**Mus musculus Spin4 (Spindlin-4) [Q8K1L2]**

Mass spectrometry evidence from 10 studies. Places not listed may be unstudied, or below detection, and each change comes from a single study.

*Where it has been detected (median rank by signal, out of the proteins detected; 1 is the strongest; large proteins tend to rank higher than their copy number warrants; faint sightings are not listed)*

* Th2 cells; #3600 of 7200 (1 study)
* CD8+ T cells; #4000 of 7900 (1 study)
* Th17 cells; #3700 of 6000 (1 study)

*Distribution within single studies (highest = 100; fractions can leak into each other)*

* fractions of neural stem cells: nucleus 100, whole 12

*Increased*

* primary CD4+ T cells from mice transduced with an empty vector; CD3/CD28 activation for 24 h vs non-stimulated, empty vector: 2.5× (n=4)
* primary CD4+ T cells from mice transduced with an empty vector; CD3/CD28 activation for 48 h vs non-stimulated, empty vector: 2.1× (n=4)
* CD8+ T cells from wild-type mice; CD3/CD28 stimulation for 48 h vs not stimulated, Foxk1 knockout: quantified only in KO 48 h (n=4)
* in vitro activated cytotoxic T lymphocytes from mouse, maintained in IL-2; 4.5 h anti-CD3 restimulation vs IL-2 only, wild type: 6× (n=4)
* in vitro activated cytotoxic T lymphocytes from mouse, maintained in IL-2; 4.5 h anti-CD3 restimulation vs IL-2 only, Usp30 knockout: 6.8× (n=4)
* mouse Hepa1-6 hepatoma cells; 6-AN/Cys@ZIF-8 (24 h) vs untreated: 2.5× (n=4)
* oocytes isolated from mouse ovaries; postnatal day 5 vs day 2: 1.6× (n=6)
* murine T cells; hypoxia vs normoxia, wild type: 2.2× (n=4)

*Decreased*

* in vitro activated cytotoxic T lymphocytes from mouse, maintained in IL-2; cycloheximide vs none, during 4.5 h anti-CD3 restimulation, wild type: 7.7× (n=4)
* in vitro activated cytotoxic T lymphocytes from mouse, maintained in IL-2; cycloheximide vs none, during 4.5 h anti-CD3 restimulation, Usp30 knockout: 9.9× (n=4)

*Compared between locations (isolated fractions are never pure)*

* mouse neural stem cells; nucleus vs whole cell input: 7.7× higher (n=4)
* mouse neural stem cells; nucleus vs cytosol: quantified only in nucleus (n=4)